**MMP1611 – Proteasome assembly chaperone family protein, Methanococcus maripaludis [Q6LWU3]**

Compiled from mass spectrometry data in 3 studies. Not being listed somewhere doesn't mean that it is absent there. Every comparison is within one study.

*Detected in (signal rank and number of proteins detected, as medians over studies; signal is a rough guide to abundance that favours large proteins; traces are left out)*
* cultured cells [#370 of 730 (3 studies, 320 to 440)]
* cultured cells (Methanococcus maripaludis with Desulfovibrio vulgaris) [#1200 of 3000 (1 study)]

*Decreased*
* syntrophic coculture of Methanococcus maripaludis and Desulfovibrio vulgaris | HR2 coculture sample 1000 vs ancestral coculture | 2.2× (n=5)